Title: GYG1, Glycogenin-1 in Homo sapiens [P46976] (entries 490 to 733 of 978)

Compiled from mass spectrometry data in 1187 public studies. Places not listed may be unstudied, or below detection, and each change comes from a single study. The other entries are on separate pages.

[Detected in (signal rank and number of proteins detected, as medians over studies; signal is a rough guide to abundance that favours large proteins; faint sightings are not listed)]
- THP-1 cells (Homo sapiens with Semliki Forest virus); rank 2100 of 4900 (1 study)
- iPSC-derived myoblasts; rank 2200 of 5700 (1 study)
- SUIT-2 cells; rank 1500 of 2500 (1 study)
- A549-ACE2 cells; rank 2200 of 5700 (3 studies, 2000 to 2800)
- HaCaT cells; rank 2500 of 7100 (4 studies, 2200 to 2800)
- epithelium overlying fibroblastic foci; rank 1500 of 2500 (1 study)
- colorectal adenoma; rank 2100 of 5200 (2 studies, 1900 to 2400)
- iPSC-derived midbrain dopaminergic neurons; rank 2400 of 6800 (2 studies, 2400 to 2500)
- ReN-derived astrocytes; rank 1400 of 2300 (1 study)
- alveolar type 2 epithelial cells; rank 1500 of 2600 (1 study)
- double-positive cells; rank 2300 of 5800 (1 study)
- kidney; rank 1700 of 3200 (5 studies, 340 to 3100)
- KGN cells; rank 1900 of 4100 (3 studies, 1200 to 2000)
- medulloblastoma; rank 2600 of 7700 (2 studies, 1400 to 3800)
- SW1990 cells; rank 2500 of 7000 (1 study)
- HPNE cells; rank 2100 of 4900 (1 study)
- GAMG cells; rank 2500 of 7000 (2 studies, 2400 to 2600)
- HK-2 cells; rank 2000 of 4600 (2 studies, 1500 to 2600)
- KCNR cells; rank 2800 of 8700 (1 study)
- DKFZ-BT66 cells; rank 2300 of 5700 (1 study)
- HepG2 cells; rank 2400 of 6200 (19 studies, middle half 2000 to 2800)
- A549-ACE2 cells (Homo sapiens with Severe acute respiratory syndrome coronavirus 2); rank 2300 of 5700 (3 studies, 2100 to 2500)
- TT cells; rank 2700 of 8100 (1 study)
- H441 cells; rank 2700 of 7600 (3 studies, 1900 to 2800)
- diffuse intrinsic pontine glioma cells; rank 1800 of 3300 (1 study)
- cholangiocytes; rank 2600 of 7500 (1 study)
- jejunal enteroids; rank 2500 of 6700 (1 study)
- ARPE-19 cells; rank 2500 of 6600 (2 studies, 1000 to 4000)
- NCI-H23 cells; rank 2400 of 6100 (2 studies, 1500 to 3300)
- NCI-H929 cells; rank 2800 of 8500 (1 study)
- urine; rank 1500 of 2300 (1 study)
- OV81.2 cells; rank 2600 of 7200 (1 study)
- urothelial tumoroids; rank 1900 of 3800 (1 study)
- entorhinal cortex; rank 2200 of 4800 (1 study)
- T cells; rank 2000 of 4200 (4 studies, 1100 to 2100)
- WM239A cells; rank 2600 of 7200 (1 study)
- SD-1 cells; rank 2400 of 5700 (1 study)
- liver; rank 2200 of 4800 (16 studies, middle half 1800 to 2300)
- ME-1 cells; rank 2400 of 5800 (1 study)
- induced pluripotent stem cells; rank 2800 of 7900 (11 studies, middle half 2100 to 3600)
- honeycomb cyst airway; rank 1900 of 3500 (1 study)
- adrenal medulla; rank 1500 of 2400 (1 study)
- TEX cells; rank 2600 of 6800 (1 study)
- bronchial epithelial cells; rank 2100 of 4600 (2 studies, 1800 to 2400)
- SIG-M5 cells; rank 2400 of 5800 (1 study)
- OKF6/TERT1 cells; rank 2000 of 4100 (1 study)
- valve interstitial cells; rank 2700 of 7600 (1 study)
- CA1 region of hippocampus; rank 2300 of 5300 (1 study)
- iris; rank 1700 of 2800 (1 study)
- dermis; rank 1600 of 2500 (2 studies, 1300 to 1800)
- craniopharyngioma; rank 1900 of 3600 (1 study)
- RS4;11 cells; rank 2400 of 5800 (1 study)
- small airway; rank 1600 of 2600 (1 study)
- tonsil; rank 2200 of 5000 (1 study)
- C3A cells; rank 1900 of 3400 (1 study)
- induced regulatory T cells; rank 1900 of 3500 (1 study)
- embryoid bodies; rank 2200 of 4700 (1 study)
- SiHa cells (Homo sapiens with Human papillomavirus type 16); rank 2000 of 3900 (1 study)
- RC-K8 cells; rank 2900 of 7800 (1 study)
- tumor; rank 2500 of 6200 (1 study)
- podocytes; rank 1700 of 2900 (1 study)
- iPSC-derived cardioids; rank 2200 of 4600 (1 study)
- PLB-985 cells; rank 2500 of 5900 (1 study)
- EOL-1 cells; rank 2500 of 5900 (1 study)
- pancreatic ductal adenocarcinoma xenograft (Homo sapiens with Mus musculus); rank 1700 of 2800 (1 study)
- Tig120 fibroblasts; rank 1900 of 3500 (1 study)
- RKO cells; rank 2500 of 5900 (7 studies, 1500 to 4700)
- ovarian clear cell carcinoma cells; rank 2600 of 6100 (1 study)
- patient-derived glioblastoma cells; rank 2100 of 4100 (1 study)
- K562 cells; rank 2500 of 5900 (21 studies, middle half 1700 to 2900)
- pancreatic tumor epithelium; rank 1900 of 3200 (1 study)
- U2OS cells; rank 2600 of 6000 (14 studies, middle half 2000 to 2900)
- LUHMES cells; rank 2300 of 4700 (2 studies, 2100 to 2400)
- neural stem cells; rank 3000 of 8400 (2 studies, 1700 to 4400)
- UT-7 cells; rank 2500 of 5900 (1 study)
- keratinocytes; rank 2100 of 4100 (6 studies, 900 to 2900)
- MM6 cells; rank 2600 of 5900 (1 study)
- A549 cells (Homo sapiens with Influenza A virus); rank 2800 of 7100 (4 studies, 1600 to 5000)
- MOLT-16 cells; rank 1900 of 3400 (1 study)
- JeKo-1 cells; rank 2500 of 5500 (1 study)
- Capan-2 cells; rank 1700 of 2400 (3 studies, 1500 to 2100)
- JHOC-5 cells; rank 2800 of 6900 (2 studies, 1000 to 4600)
- RCC4 cells; rank 2700 of 6300 (1 study)
- myotubes; rank 2000 of 3700 (2 studies, 1500 to 2600)
- MDA-MB-231 cells; rank 2500 of 5600 (21 studies, middle half 2100 to 2700)
- kidney cortex; rank 1900 of 3100 (3 studies, 190 to 3600)
- fibroblasts (Homo sapiens with Human betaherpesvirus 5); rank 2800 of 6900 (1 study)
- NCI-H838 cells; rank 1900 of 3100 (1 study)
- A549 cells (Homo sapiens with Influenza B virus); rank 2500 of 5300 (1 study)
- prostate; rank 1700 of 2500 (3 studies, 730 to 2100)
- A-498 cells; rank 2900 of 7400 (1 study)
- N/TERT keratinocytes; rank 2300 of 4700 (1 study)
- lymphoblastoid cells; rank 1800 of 2700 (1 study)
- SU.86.86 cells; rank 3000 of 7900 (1 study)
- LM3 cells; rank 2500 of 5300 (1 study)
- stem cell-derived cardiomyocyte aggregates; rank 2200 of 4000 (1 study)
- T2 cells; rank 2400 of 4700 (1 study)
- kidney tubules; rank 2400 of 5000 (1 study)
- H1975 cells; rank 1900 of 3000 (1 study)
- KG-1 cells; rank 2700 of 6000 (1 study)
- iPSC-derived neurons; rank 3100 of 8100 (3 studies, 2500 to 3300)
- cervical squamous cell carcinoma cells; rank 2800 of 6300 (1 study)
- T-REx-293 cells; rank 2900 of 7100 (2 studies, 2500 to 3400)
- hippocampal graft (Homo sapiens with Mus musculus); rank 3100 of 7600 (1 study)
- fibroblasts (Homo sapiens with Murine respirovirus); rank 3000 of 7300 (1 study)
- pancreatic cancer cell lines; rank 2100 of 3500 (1 study)
- temporal cortex; rank 2300 of 4300 (1 study)
- bone marrow mesenchymal stem cells; rank 2600 of 5500 (2 studies, 2500 to 2700)
- adipose-derived stem cells; rank 2000 of 3100 (1 study)
- OVCAR-3 cells; rank 3300 of 8700 (2 studies, 1800 to 4900)
- primary hepatocytes; rank 2600 of 5400 (2 studies, 2400 to 2900)
- cancer cell lines; rank 3000 of 6900 (2 studies)
- SeAx cells; rank 2100 of 3500 (1 study)
- H4 neuroglioma cells; rank 2100 of 3500 (1 study)
- ML-2 cells; rank 2700 of 5800 (1 study)
- tumor pericytes; rank 2700 of 5600 (1 study)
- prostate cancer organoids; rank 3100 of 7100 (1 study)
- cultured breast cell line; rank 3000 of 6900 (1 study)
- HSMM-C3 cells; rank 2300 of 4100 (1 study)
- WPMY-1 cells; rank 2000 of 3100 (1 study)
- Caco-2 cells; rank 3000 of 6800 (3 studies, 2400 to 3300)
- A549 cells (Homo sapiens with Simian adenovirus Y25 with Severe acute respiratory syndrome coronavirus 2); rank 2900 of 6400 (1 study)
- urothelial cells (Homo sapiens with BK polyomavirus); rank 3200 of 7500 (1 study)
- urothelial cells; rank 3200 of 7500 (1 study)
- HFFF-TERT fibroblasts (Homo sapiens with Human betaherpesvirus 5); rank 3100 of 7000 (2 studies, 2500 to 3700)
- induced neurons; rank 3200 of 7600 (3 studies, 1600 to 3700)
- prostate tumor orthograft (Homo sapiens with Mus musculus); rank 2000 of 3000 (1 study)
- Panc 10.05 cells; rank 2700 of 5500 (1 study)
- SK-N-SH cells (Homo sapiens with Severe acute respiratory syndrome coronavirus 2); rank 2500 of 4600 (1 study)
- Huh7 cells (Homo sapiens with SARS coronavirus); rank 3000 of 6500 (1 study)
- gastric cancer cell lines; rank 3200 of 7500 (1 study)
- H226 cells; rank 2100 of 3100 (1 study)
- Caco-2 cells (Homo sapiens with Severe acute respiratory syndrome coronavirus 2); rank 2700 of 5200 (3 studies, 2300 to 3600)
- naive pluripotent stem cells; rank 2500 of 4300 (1 study)
- HD-MB03 cells; rank 2500 of 4300 (2 studies, 2000 to 3000)
- metastatic pancreatic ductal adenocarcinoma tumor; rank 3100 of 7000 (1 study)
- oral squamous cell carcinoma; rank 2500 of 4600 (1 study)
- VCaP cells; rank 3000 of 6300 (2 studies, 2200 to 3800)
- SET-2 cells; rank 2900 of 5900 (1 study)
- H4 cells; rank 2700 of 5100 (1 study)
- embryonic stem cells; rank 3400 of 8100 (4 studies, 1200 to 5000)
- colorectal cancer organoids; rank 3000 of 6300 (2 studies, 3000 to 3100)
- astrocytes; rank 2600 of 4800 (2 studies, 1800 to 3500)
- neurons; rank 2900 of 5800 (1 study)
- AsPC-1 cells; rank 2400 of 4000 (1 study)
- pancreatic duct-like organoids; rank 2500 of 4200 (1 study)
- kidney organoids; rank 2300 of 3500 (1 study)
- LNCaP AI cells; rank 3200 of 6700 (1 study)
- HL-60 cells; rank 2800 of 5400 (3 studies, 430 to 3600)
- midbrain organoids; rank 3100 of 6300 (1 study)
- 293T cells (Homo sapiens with Severe acute respiratory syndrome coronavirus 2); rank 3400 of 7600 (1 study)
- acute myeloid leukemia cells; rank 2600 of 4300 (1 study)
- aortic smooth muscle cells; rank 2900 of 5300 (1 study)
- 293T cells; rank 3500 of 7600 (1 study)
- Burkitt lymphoma tumor; rank 2800 of 4900 (1 study)
- KYSE-270 cells; rank 3600 of 8300 (1 study)
- SK-N-BE(2) cells (Homo sapiens with Human alphaherpesvirus 3); rank 3000 of 5600 (1 study)
- dental pulp stem cells; rank 2700 of 4400 (1 study)
- Ewing sarcoma cells; rank 3400 of 7300 (1 study)
- BeWo b30 cells; rank 2600 of 4000 (1 study)
- IMR-90 cells; rank 3500 of 7500 (1 study)
- SH-SY5Y cells; rank 3500 of 7500 (9 studies, middle half 3100 to 3800)
- MDA-MB-231-LM2 cells; rank 3000 of 5600 (1 study)
- granulosa cells; rank 2800 of 4600 (3 studies, 1500 to 3900)
- NCI-H1568 cells; rank 3500 of 7200 (1 study)
- ileum; rank 2500 of 3500 (1 study)
- BT-20 cells; rank 3200 of 6000 (2 studies, 2400 to 4000)
- hepatocytes; rank 2900 of 4800 (2 studies, 2700 to 3000)
- MD55A3 cells; rank 3700 of 7700 (1 study)
- astrocytes (Homo sapiens with Severe acute respiratory syndrome coronavirus 2); rank 3100 of 5600 (1 study)
- pluripotent stem cells; rank 3200 of 5600 (1 study)
- Ewing sarcoma xenograft tumors (Homo sapiens with Mus musculus); rank 3200 of 5600 (1 study)
- Ishikawa cells; rank 3500 of 6800 (1 study)
- QBI-293 cells; rank 3600 of 7000 (1 study)
- HepAD38 cells; rank 2800 of 4400 (1 study)
- iPSC-derived dopaminergic neurons; rank 4000 of 8800 (1 study)
- kidney tubulointerstitium; rank 3500 of 6800 (1 study)
- Huh7 cells (Homo sapiens with Severe acute respiratory syndrome coronavirus 2); rank 3700 of 7600 (1 study)
- bile duct; rank 2900 of 4600 (1 study)
- VL-17A cells; rank 3400 of 6100 (1 study)
- rectal cancer; rank 2800 of 4000 (1 study)
- lymphoma cell lines; rank 4200 of 9100 (1 study)
- B cells; rank 3100 of 4900 (2 studies, 1900 to 4200)
- proximal tubular epithelial cells; rank 3500 of 6400 (1 study)
- enteroids; rank 3500 of 6300 (1 study)
- A673 cells; rank 3500 of 6300 (1 study)
- iPSC-derived neural cells; rank 4000 of 8300 (1 study)
- iPSC-derived midbrain progenitor cells; rank 3600 of 6700 (1 study)
- A1847 cells; rank 3000 of 4400 (1 study)
- KM12 cells; rank 3700 of 6700 (1 study)
- transplanted colon organoids; rank 3700 of 6700 (1 study)
- HEK293 Flp-In cells; rank 4200 of 8400 (1 study)
- astrocytes (Homo sapiens with Human immunodeficiency virus 1 with Severe acute respiratory syndrome coronavirus 2); rank 3400 of 5600 (1 study)
- LS1034 cells; rank 4100 of 7900 (1 study)
- HLE-B3 cells; rank 3200 of 4600 (1 study)
- NT2-D1 cells; rank 3400 of 5000 (1 study)
- iPSC-derived neuronal cells; rank 4200 of 7600 (1 study)
- choroid plexus organoids; rank 3900 of 6300 (1 study)
- OVCAR-8 cells; rank 3900 of 6300 (2 studies, 3700 to 4100)
- LM2 cells; rank 4200 of 7400 (1 study)
- PEO1 cells; rank 4000 of 6300 (1 study)
- colon goblet cells; rank 4100 of 6800 (1 study)
- iPSC-derived cardiac cells; rank 4200 of 6800 (1 study)
- OV231 cells; rank 4400 of 7200 (1 study)
- liver spheroids; rank 4100 of 5900 (1 study)
- TIG-3 cells; rank 4400 of 6700 (1 study)
- D283 Med cells; rank 5300 of 9600 (1 study)
- 1BR3-hTERT cells; rank 4800 of 7400 (1 study)
- Merkel cell carcinoma xenograft tumor (Homo sapiens with Mus musculus); rank 5900 of 11000 (1 study)
- Flp-In 293 cells; rank 5000 of 7700 (1 study)

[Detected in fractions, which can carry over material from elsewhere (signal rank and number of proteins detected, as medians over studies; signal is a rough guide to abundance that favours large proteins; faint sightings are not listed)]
- RPE1 cells, DNA-protein cross-links; rank 15 of 2200 (1 study)
- OMM2.5 cells, extracellular vesicles; rank 36 of 1600 (1 study)
- spinal cord, insoluble fraction; rank 55 of 690 (1 study)
- HEK293 cells, polysome fractions 11-20; rank 110 of 2300 (1 study)
- HEK293F cells, sucrose cushion pellet; rank 150 of 2000 (1 study)
- Huh7 cells, polysomes (Homo sapiens with Dengue virus); rank 110 of 880 (1 study)
- Huh7 cells, polysomes (Homo sapiens with Zika virus); rank 120 of 960 (1 study)
- HEK293 cells, polysome fractions 9-10; rank 210 of 2900 (1 study)
- stromal vascular fraction, extracellular vesicles; rank 80 of 390 (1 study)
- BJ fibroblasts, protein aggregates; rank 170 of 1500 (1 study)
- Huh7 cells, polysomes; rank 140 of 990 (1 study)
- angular gyrus, sarkosyl-insoluble fraction; rank 400 of 7500 (1 study)
- Huh7 cells, polysomes (Homo sapiens with Poliovirus); rank 160 of 990 (1 study)
- skin fibroblasts, extracellular vesicles; rank 120 of 520 (1 study)
- neutrophils, neutrophil extracellular traps; rank 140 of 640 (1 study)
- AC16 cells, extracellular vesicles; rank 270 of 2000 (1 study)
- RT4 cells, amyloid fraction; rank 230 of 1300 (1 study)
- foreskin fibroblasts, cytoplasm; rank 490 of 5900 (1 study)
- HEK293T cells, SEC61b-positive ER membrane vesicles; rank 270 of 1700 (1 study)
- HEK293F cells, cytoplasm; rank 500 of 5700 (1 study)
- mammary epithelial cells, ribosomes; rank 200 of 880 (1 study)
- A549 cells, late endosomes (Homo sapiens with Influenza A virus); rank 590 of 7200 (1 study)
- cingulate gyrus, sarkosyl-insoluble fraction; rank 230 of 1100 (1 study)
- wound fluid, peptide fraction (<30 kDa filtrate); rank 200 of 840 (1 study)
- Brodmann area 39 cortex, sarkosyl-insoluble fraction; rank 310 of 1200 (1 study)
- HEK293T cells, microsomes; rank 720 of 6400 (1 study)
- LS1034 cells, culture medium; rank 720 of 5700 (1 study)
- MDA-MB-231 cells, extracellular vesicles; rank 430 of 2000 (1 study)
- white matter, extracellular vesicles; rank 590 of 3500 (1 study)
- mesenchymal stromal cells, extracellular vesicles; rank 470 of 2200 (1 study)
- retina, extracellular vesicles; rank 370 of 1300 (1 study)
- HEK293F cells, cytosol; rank 560 of 2900 (1 study)
- aorta, whole extract; rank 370 of 1200 (1 study)
- MCF7 cells, extracellular vesicles; rank 540 of 2600 (1 study)